# RHTO_00294 – Nonsense-mediated mRNA decay protein (Nmd5), Rhodotorula toruloides

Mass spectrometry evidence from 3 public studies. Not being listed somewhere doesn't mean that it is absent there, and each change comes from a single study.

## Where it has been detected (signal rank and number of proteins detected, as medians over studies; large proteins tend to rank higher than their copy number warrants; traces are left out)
- cultured cells	#1300 of 2800 (3 studies, 770 to 1300)

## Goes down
- 120 h stationary phase vs 48 h exponential phase [Rhodotorula toruloides cells grown on xylose in batch bioreactors]: 1.9-fold (n=3)
- 168 h late stationary phase vs 48 h exponential phase [Rhodotorula toruloides cells grown on xylose in batch bioreactors]: 2-fold (n=3)
- xylose vs glucose as carbon source, exponential phase [Rhodotorula toruloides CCT 7815 cells grown in batch bioreactors in chemically defined mineral medium]: 6.9-fold (n=2)